## CDH17 Cadherin 17, Chlorocebus sabaeus [A0A0D9RJY3]

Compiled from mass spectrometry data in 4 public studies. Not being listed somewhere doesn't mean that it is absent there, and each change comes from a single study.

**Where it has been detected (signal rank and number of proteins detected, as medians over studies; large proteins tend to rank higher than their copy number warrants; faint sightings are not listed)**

- COS-7 cells  no. 970 of 7900 (1 study)
- Vero E6 cells (Chlorocebus sabaeus with Severe acute respiratory syndrome coronavirus 2)  no. 980 of 2400 (3 studies, 180 to 1000)
- Vero E6 cells  no. 1400 of 5100 (2 studies, 130 to 2700)